# POLR2G, DNA-directed RNA polymerase II subunit RPB7 in Homo sapiens [P62487] (entries 1 to 261 of 523)

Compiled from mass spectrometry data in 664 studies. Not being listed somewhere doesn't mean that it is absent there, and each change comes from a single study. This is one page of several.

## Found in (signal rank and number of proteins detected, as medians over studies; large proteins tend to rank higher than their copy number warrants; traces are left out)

- bronchial epithelial cells: no. 560 of 3700 (1 study)
- soleus muscle: no. 730 of 5800 (1 study)
- Flp-In T-REx 293 cells: no. 1100 of 8300 (1 study)
- LPS141 cells: no. 1000 of 6600 (1 study)
- SK-MEL-2 cells: no. 1300 of 6600 (1 study)
- MelJuSo cells: no. 1500 of 6700 (1 study)
- CD4+ T cells: no. 1700 of 7700 (2 studies, 1300 to 2200)
- mobilized peripheral blood CD34+ cells: no. 1900 of 8300 (1 study)
- iPSC-derived neurons: no. 1800 of 7500 (4 studies, 1400 to 4100)
- NB1 cells: no. 2000 of 8300 (2 studies, 1800 to 2100)
- 1321N1 cells: no. 2300 of 11000 (1 study)
- SNU-387 cells: no. 1800 of 6300 (2 studies, 930 to 2600)
- IMR-90 cells: no. 1900 of 7500 (1 study)
- Mast97 cells: no. 2100 of 8700 (1 study)
- neural stem cells: no. 2100 of 8400 (2 studies, 2000 to 2100)
- N/TERT-1 keratinocytes: no. 1900 of 6900 (1 study)
- leukemic stem/progenitor cells: no. 2000 of 7800 (1 study)
- H1792 cells: no. 1200 of 2900 (1 study)
- MAST109 cells: no. 2200 of 8700 (1 study)
- induced pluripotent stem cells: no. 2100 of 7700 (15 studies, middle half 1500 to 2700)
- neural progenitor cells: no. 2100 of 7500 (2 studies, 2000 to 2200)
- embryonic stem cells: no. 2100 of 7200 (5 studies, 370 to 2600)
- lymphoma cell lines: no. 2400 of 9100 (1 study)
- EA.hy926 cells: no. 2300 of 7900 (2 studies, 1300 to 3300)
- AML blasts: no. 2000 of 5800 (2 studies, 1300 to 2600)
- iPSC-derived dopaminergic neurons: no. 2400 of 8800 (1 study)
- cardiac organoids: no. 2100 of 6600 (1 study)
- MO3.13 cells: no. 1500 of 3200 (1 study)
- RCC4 cells: no. 2100 of 6300 (1 study)
- CD4+CCR6+ T cells: no. 1900 of 5000 (1 study)
- KCNR cells: no. 2500 of 8700 (1 study)
- A2780 cells: no. 2300 of 7300 (3 studies, 1900 to 3100)
- medulloblastoma tumor: no. 2500 of 8300 (1 study)
- JHOC-5 cells: no. 2300 of 6900 (2 studies, 2200 to 2400)
- Huh7 cells (Homo sapiens with Severe acute respiratory syndrome coronavirus 2): no. 2400 of 7600 (1 study)
- RD cells: no. 2400 of 7700 (2 studies, 2000 to 2900)
- T24 cells: no. 2500 of 7700 (2 studies, 2000 to 2900)
- medulloblastoma: no. 2400 of 7700 (2 studies)
- pluripotent stem cells: no. 2100 of 5600 (1 study)
- 293T cells (Homo sapiens with Severe acute respiratory syndrome coronavirus 2): no. 2400 of 7600 (1 study)
- HEK293 cells: no. 2300 of 6600 (39 studies, middle half 1700 to 3100)
- teratoma: no. 1600 of 3400 (1 study)
- jejunal enteroids: no. 2300 of 6700 (1 study)
- HAP1 cells: no. 2400 of 7100 (11 studies, middle half 2100 to 2800)
- A431 cells: no. 2200 of 6200 (4 studies, 1200 to 2800)
- Jurkat cells: no. 2300 of 6500 (15 studies, middle half 2000 to 2900)
- A549 cells (Homo sapiens with Influenza A virus): no. 2600 of 8600 (3 studies, 1900 to 4200)
- NCI-H660 cells: no. 2800 of 9500 (1 study)
- peripheral blood AML blasts: no. 2100 of 5500 (1 study)
- SH-SY5Y cells: no. 2500 of 7500 (11 studies, middle half 2100 to 3500)
- H1299 cells: no. 2500 of 7300 (3 studies, 2500 to 2900)
- PeTa cells: no. 1800 of 3700 (1 study)
- trophectoderm-like cells: no. 2700 of 8600 (1 study)
- U2OS cells: no. 2400 of 6500 (14 studies, middle half 2200 to 2800)
- memory T cells: no. 2200 of 5500 (1 study)
- BT-474 cells: no. 2300 of 5800 (4 studies, 1400 to 2600)
- KYSE-270 cells: no. 2700 of 8300 (1 study)
- DLD-1 cells: no. 2200 of 5600 (6 studies, 1500 to 3800)
- MOLM-13 cells: no. 2600 of 7600 (2 studies, 1600 to 3600)
- naive T cells: no. 2200 of 5400 (1 study)
- ChiPS4 cells: no. 1900 of 3900 (1 study)
- KM12 cells: no. 2500 of 6700 (1 study)
- HEK293T cells: no. 2300 of 5700 (34 studies, middle half 1800 to 2900)
- MEL202 R625G-DEG cells: no. 2700 of 7900 (1 study)
- SCaBER cells: no. 2300 of 5400 (1 study)
- blastocyst: no. 2300 of 5800 (1 study)
- SNU-C5 cells (Homo sapiens with Escherichia coli): no. 3000 of 9100 (1 study)
- NIH:OVCAR-3 cells: no. 2200 of 4900 (1 study)
- 293T cells: no. 2300 of 5400 (2 studies, 2100 to 2400)
- iPSC-derived endothelial cells: no. 2600 of 6700 (1 study)
- BE(2)-C cells: no. 2700 of 7400 (1 study)
- stem cell-derived cerebral organoids: no. 2300 of 5600 (1 study)
- LN-229 cells: no. 1700 of 2900 (1 study)
- ES-2 cells: no. 2200 of 4800 (1 study)
- Ewing sarcoma cells: no. 2700 of 7300 (1 study)
- SK-MEL-147 cells: no. 2800 of 8000 (1 study)
- SW620 cells: no. 2600 of 6700 (4 studies, 2300 to 3500)
- HT-29 cells: no. 2900 of 8300 (4 studies, 2400 to 3800)
- fibroblasts: no. 2600 of 6800 (3 studies, 1900 to 4000)
- Huh1 cells: no. 2500 of 5900 (2 studies, 2400 to 2500)
- Hep3B2.1-7 cells: no. 2600 of 6600 (1 study)
- Flp-In 293 cells: no. 2800 of 7700 (1 study)
- BLM cells: no. 2800 of 7700 (1 study)
- microglia: no. 2800 of 7200 (1 study)
- Caco-2 cells: no. 2700 of 6800 (3 studies, 1400 to 3600)
- prostate cancer organoids: no. 2700 of 7100 (1 study)
- pancreatic stellate cells: no. 2100 of 4200 (1 study)
- Merkel cell carcinoma xenograft tumor (Homo sapiens with Mus musculus): no. 3400 of 11000 (1 study)
- WaGa cells (Homo sapiens with Merkel cell polyomavirus): no. 2100 of 4200 (1 study)
- HaCaT cells: no. 3000 of 8400 (3 studies, 2500 to 3300)
- P12-ICHIKAWA cells: no. 1900 of 3300 (1 study)
- A549-hACE2 cells (Homo sapiens with Severe acute respiratory syndrome coronavirus 2): no. 2700 of 6700 (1 study)
- SNU-423 cells: no. 2700 of 6600 (1 study)
- Ewing sarcoma xenograft tumors (Homo sapiens with Mus musculus): no. 2500 of 5600 (1 study)
- HEK293 Flp-In cells: no. 3000 of 8400 (1 study)
- KARPAS-45 cells: no. 1900 of 3400 (1 study)
- K029A cells: no. 2700 of 6600 (1 study)
- THP-1 macrophages (Homo sapiens with Vaccinia virus): no. 2800 of 7200 (1 study)
- SNU-C5 cells: no. 3000 of 8000 (1 study)
- T-ALL cells: no. 2900 of 7500 (1 study)
- N/TERT keratinocytes: no. 2300 of 4700 (1 study)
- OPM-2 cells: no. 3000 of 8100 (1 study)
- MOLT-4 cells: no. 2500 of 5600 (2 studies, 2000 to 3000)
- HSC-6 cells: no. 1900 of 3200 (1 study)
- CCRF-CEM cells: no. 2000 of 3600 (1 study)
- peripheral blood leukocytes: no. 2100 of 4100 (1 study)
- HPB-ALL cells: no. 1900 of 3200 (1 study)
- MV4-11 cells: no. 2700 of 6300 (6 studies, 2000 to 3700)
- JeKo-1 cells: no. 2500 of 5500 (1 study)
- A549-hACE2 cells: no. 2800 of 6700 (1 study)
- MDA-MB-231-LM2 cells: no. 2500 of 5600 (1 study)
- HL-60 cells: no. 2600 of 5700 (3 studies, 1500 to 3800)
- LOUCY cells: no. 2100 of 3600 (1 study)
- chronic lymphocytic leukemia cells: no. 2100 of 3800 (3 studies, 2000 to 2200)
- MKL-1 cells (Homo sapiens with Merkel cell polyomavirus): no. 2100 of 3900 (1 study)
- T-REx-293 cells: no. 2900 of 7100 (2 studies, 2600 to 3100)
- hematopoietic stem cells: no. 2000 of 3500 (1 study)
- COR-L24 cells: no. 3200 of 8500 (1 study)
- melanoma cells: no. 3000 of 7400 (1 study)
- lentoid bodies: no. 3200 of 8700 (1 study)
- lung adenocarcinoma cells: no. 2900 of 7100 (2 studies, 1900 to 3900)
- OVSAHO cells: no. 2400 of 5000 (1 study)
- A673 cells: no. 2700 of 5900 (2 studies, 2200 to 3100)
- MEG-01 cells: no. 3000 of 7300 (2 studies, 2500 to 3400)
- ALL-SIL cells: no. 2000 of 3300 (1 study)
- SW1463 cells: no. 3200 of 8600 (1 study)
- OCI-Ly1 cells: no. 3100 of 7900 (1 study)
- peripheral blood leukemia cells: no. 2600 of 5600 (3 studies, 2100 to 3500)
- SW480 cells: no. 3000 of 7400 (6 studies, 1300 to 4400)
- SK-MEL-239 cells: no. 2400 of 4700 (1 study)
- HCT116 cells: no. 2700 of 6000 (24 studies, middle half 2500 to 3000)
- iPSC-derived midbrain dopaminergic neurons: no. 2900 of 6800 (2 studies, 1800 to 4000)
- hepatocyte-like cells: no. 2000 of 3300 (1 study)
- HT-1080 cells: no. 2500 of 5000 (5 studies, 2400 to 4000)
- SK-N-BE(2) cells (Homo sapiens with Human alphaherpesvirus 3): no. 2600 of 5600 (1 study)
- cultured cancer cells: no. 3200 of 8300 (1 study)
- kidney organoids: no. 2200 of 3800 (2 studies, 2100 to 2300)
- peripheral blood mononuclear cells: no. 2800 of 6100 (4 studies, 1600 to 3800)
- induced regulatory T cells: no. 2100 of 3500 (1 study)
- MIA PaCa-2 cells: no. 2800 of 6100 (8 studies, middle half 2500 to 3400)
- embryoid bodies: no. 3000 of 7200 (1 study)
- SUM159PT cells: no. 2700 of 5600 (5 studies, 1400 to 4500)
- hepatic progenitor cells: no. 2100 of 3400 (1 study)
- MDA-MB-468 cells: no. 2800 of 6200 (4 studies, 2400 to 3300)
- T47D cells: no. 2700 of 5700 (4 studies, 1900 to 3200)
- LP-1 cells: no. 3200 of 8100 (1 study)
- iPS cells: no. 2200 of 3800 (4 studies, 2000 to 2500)
- jejunal mucosa: no. 2900 of 6400 (1 study)
- valve interstitial cells: no. 3100 of 7600 (1 study)
- SU.86.86 cells: no. 3200 of 7900 (1 study)
- OVCAR-3 cells: no. 3300 of 8700 (2 studies, 1900 to 4800)
- QBI-293 cells: no. 3000 of 7000 (1 study)
- iPSC-derived neural cells: no. 3300 of 8300 (1 study)
- iPSC-derived cardiomyocyte differentiation culture: no. 2400 of 4400 (1 study)
- frontal lobe: no. 2000 of 2900 (1 study)
- CaOV3 cells: no. 2600 of 5000 (1 study)
- RH36 cells: no. 2400 of 4300 (1 study)
- colon cancer cells: no. 2900 of 6100 (1 study)
- MCF-7 cells: no. 3000 of 6900 (15 studies, middle half 2600 to 3300)
- iPSC-derived microglia: no. 3000 of 6700 (2 studies, 2600 to 3400)
- Huh7 cells: no. 3200 of 7400 (9 studies, middle half 2600 to 3300)
- NCI-H1975 cells: no. 3300 of 7900 (1 study)
- SK-N-BE(2)-C cells: no. 2500 of 4700 (1 study)
- neuroepithelial stem cells: no. 2100 of 3200 (1 study)
- SUP-T1 cells: no. 2100 of 3100 (1 study)
- HSB-2 cells: no. 2100 of 3300 (1 study)
- T cells: no. 2500 of 4400 (5 studies, 1800 to 3200)
- Ramos cells: no. 2500 of 4500 (3 studies, 1400 to 2700)
- U251 cells: no. 3100 of 6600 (2 studies, 2700 to 3400)
- NCI-H2030 cells: no. 2800 of 5600 (2 studies, 2500 to 3100)
- monocyte-derived macrophages: no. 3000 of 6300 (2 studies)
- activated CD4+ T cells: no. 2200 of 3400 (1 study)
- prostate cancer cells: no. 3400 of 8400 (2 studies, 3300 to 3600)
- AC16 cells: no. 3000 of 6500 (2 studies, 2300 to 3800)
- CD34+ hematopoietic stem/progenitor cells: no. 3200 of 7000 (1 study)
- A549 cells (Homo sapiens with Simian adenovirus Y25 with Severe acute respiratory syndrome coronavirus 2): no. 3000 of 6400 (1 study)
- H9 embryonic stem cells: no. 2600 of 4600 (1 study)
- HUVEC: no. 3100 of 6500 (5 studies, 2700 to 3300)
- hESC-derived organoids: no. 3200 of 7200 (1 study)
- SK-BR-3 cells: no. 2800 of 5600 (1 study)
- OCI-AML3 cells: no. 2500 of 4300 (3 studies, 2400 to 3800)
- THP-1 cells: no. 2800 of 5500 (12 studies, middle half 2300 to 3100)
- brain endothelial cells: no. 3500 of 8500 (1 study)
- fibroblasts (Homo sapiens with human cytomegalovirus): no. 3100 of 6600 (1 study)
- skin organoid epidermis: no. 3200 of 7100 (1 study)
- kidney endothelial cells: no. 3500 of 8500 (1 study)
- Panc-1 cells: no. 3100 of 6600 (5 studies, 2600 to 3700)
- NCI-H1568 cells: no. 3200 of 7200 (1 study)
- PEER cells: no. 2200 of 3400 (1 study)
- ovarian clear cell carcinoma cells: no. 3000 of 6100 (1 study)
- HD-MB03 cells: no. 2500 of 4300 (2 studies, 1900 to 3200)
- jejunal enterocytes: no. 3000 of 6200 (1 study)
- skin fibroblasts: no. 2600 of 4400 (3 studies, 2100 to 3400)
- THP-1 macrophages: no. 2900 of 5600 (4 studies, 2300 to 3800)
- SiHa cells (Homo sapiens with Human papillomavirus type 16): no. 2400 of 3900 (1 study)
- LS180 cells: no. 4000 of 11000 (1 study)
- HepG2 cells: no. 3300 of 7200 (15 studies, middle half 2900 to 3500)
- TT cells: no. 3500 of 8100 (1 study)
- articular chondrocytes: no. 3300 of 7200 (1 study)
- IGROV1 cells: no. 2800 of 5200 (1 study)
- LS1034 cells: no. 3500 of 7900 (1 study)
- PSN1 cells: no. 3700 of 8900 (1 study)
- H441 cells: no. 3400 of 7600 (3 studies, 2100 to 3900)
- fibroblasts (Homo sapiens with Human betaherpesvirus 5): no. 3300 of 6900 (1 study)
- K562 cells: no. 3100 of 6200 (19 studies, middle half 2400 to 3400)
- diffuse intrinsic pontine glioma cells: no. 2500 of 4100 (1 study)
- cardiac endothelial cells: no. 3600 of 8400 (1 study)
- A549 cells: no. 3300 of 7100 (18 studies, middle half 3000 to 3900)
- TIG-3 cells: no. 3200 of 6700 (1 study)
- SK-N-BE(2) cells: no. 3200 of 6600 (2 studies, 2500 to 3900)
- H4 cells: no. 2800 of 5100 (1 study)
- MDA-MB-231 cells: no. 2900 of 5300 (20 studies, middle half 2300 to 3400)
- H460 cells: no. 3200 of 6500 (1 study)
- low-density neutrophils: no. 2300 of 3200 (1 study)
- MOLT-16 cells: no. 2300 of 3400 (1 study)
- liver endothelial cells: no. 3600 of 8400 (1 study)
- HCT-15 cells: no. 2900 of 5400 (1 study)
- WM239A cells: no. 3400 of 7200 (1 study)
- HSMM-C3 cells: no. 2600 of 4100 (1 study)
- glioblastoma stem cells: no. 2300 of 3400 (1 study)
- LNCaP cells: no. 3200 of 6600 (3 studies, 2800 to 3500)
- cervical squamous cell carcinoma cells: no. 3200 of 6300 (1 study)
- A375 cells: no. 3200 of 6200 (9 studies, middle half 2900 to 3500)
- iPSC-derived cardiomyocytes: no. 3200 of 6400 (4 studies, 1200 to 3600)
- 22Rv1 cells: no. 3300 of 6700 (3 studies, 3100 to 4000)
- DKFZ-BT40 cells: no. 3000 of 5600 (1 study)
- lung endothelial cells: no. 3700 of 8500 (1 study)
- A549-ACE2 cells: no. 3000 of 5400 (2 studies, 2400 to 3600)
- SeAx cells: no. 2400 of 3500 (1 study)
- HUVEC-CS cells: no. 3100 of 5900 (1 study)
- A549-ACE2 cells (Homo sapiens with Severe acute respiratory syndrome coronavirus 2): no. 3000 of 5400 (2 studies, 2400 to 3600)
- U-87 MG cells: no. 3600 of 7900 (2 studies, 3500 to 3700)
- mature monocyte-derived dendritic cells (Homo sapiens with human herpesvirus 2): no. 2500 of 3800 (1 study)
- AML cells: no. 3100 of 5800 (4 studies, 2100 to 3500)
- aortic endothelial cells: no. 3800 of 8600 (1 study)
- foreskin fibroblasts: no. 3500 of 7200 (1 study)
- LS174T cells: no. 2400 of 3500 (1 study)
- HFFF-TERT fibroblasts (Homo sapiens with Human betaherpesvirus 5): no. 3400 of 7000 (2 studies, 2800 to 4000)
- Ishikawa cells: no. 3400 of 6800 (1 study)
- cholangiocytes: no. 3500 of 7500 (1 study)
- pancreatic duct-like organoids: no. 2900 of 5200 (2 studies, 2800 to 3100)
- LNCaP AI cells: no. 3400 of 6700 (1 study)
- Hs 578T cells: no. 3100 of 5600 (2 studies)
- MCF10A cells: no. 3500 of 7200 (5 studies, 2700 to 3800)
- blood outgrowth endothelial cells: no. 3800 of 8300 (1 study)
- MM.1S cells: no. 3300 of 6400 (6 studies, 2600 to 3900)
- OKF6/TERT1 cells: no. 2700 of 4100 (1 study)
- urothelial tumor cells: no. 2500 of 3700 (1 study)
- SaOS-2 cells: no. 3100 of 5400 (2 studies, 2000 to 4100)
- iPSC-derived neuronal cells: no. 3600 of 7600 (1 study)
- GP2d cells: no. 3300 of 6200 (1 study)
- mammary epithelial and breast cancer cell lines: no. 2700 of 4300 (1 study)
- bone marrow plasma cells: no. 3200 of 5900 (1 study)
- iPSC-derived midbrain progenitor cells: no. 3400 of 6700 (1 study)
- astrocytes (Homo sapiens with Severe acute respiratory syndrome coronavirus 2): no. 3100 of 5600 (1 study)
- keratinocytes: no. 2600 of 4000 (1 study)
- SD-1 cells: no. 3200 of 5700 (1 study)
- umbilical vein endothelial cells: no. 3400 of 6500 (1 study)
- testis: no. 3200 of 5700 (1 study)
- RKO cells: no. 3500 of 7000 (5 studies, 3300 to 4100)
- OECM-1 cells: no. 3400 of 6700 (1 study)